**CAR 20:5**

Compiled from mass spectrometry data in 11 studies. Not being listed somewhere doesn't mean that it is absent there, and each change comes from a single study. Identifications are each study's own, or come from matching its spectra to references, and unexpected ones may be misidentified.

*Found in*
* liver (Mus musculus) — 3 studies
* skeletal muscle (Mus musculus) — 2 studies
* skeletal muscle (Danio rerio) — 1 study
* subcutaneous adipose tissue (Homo sapiens) — 1 study
* visceral adipose tissue (Homo sapiens) — 1 study
* juvenile whole animal (Metacarcinus magister) — 1 study
* adrenal gland (Mus musculus) — 1 study
* brain (Mus musculus) — 1 study
* ear skin (Mus musculus) — 1 study
* eye (Mus musculus) — 1 study
* feces (Mus musculus) — 1 study
* kidney (Mus musculus) — 1 study
* small intestine (Mus musculus) — 1 study
* testis (Mus musculus) — 1 study
* epididymal adipose tissue (Mus musculus) — 1 study
* cerebral cortex (Mus musculus) — 1 study
* retina (Mus musculus) — 1 study
* lung (Mus musculus) — 1 study
* liver tumor (Mus musculus) — 1 study
* blood plasma (Mus musculus) — 1 study
* blood serum (Rattus norvegicus) — 1 study

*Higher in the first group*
* Fads2 knockout vs wild type [brain of 8-10 week old male C57BL/6J mice]: 2.8× (n=3)
* Fads2 knockout vs wild type [eye of 8-10 week old male C57BL/6J mice]: 2.7× (n=3)
* Fads2 knockout vs wild type [kidney of 8-10 week old male C57BL/6J mice]: 2.6× (n=3)
* Fads2 knockout vs wild type [liver of 8-10 week old male C57BL/6J mice]: 3.9× (n=3)

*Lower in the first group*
* aged (112 weeks) vs young (8 weeks) [cerebral cortex of male C57BL/6J mice]: 1.5× (n=5)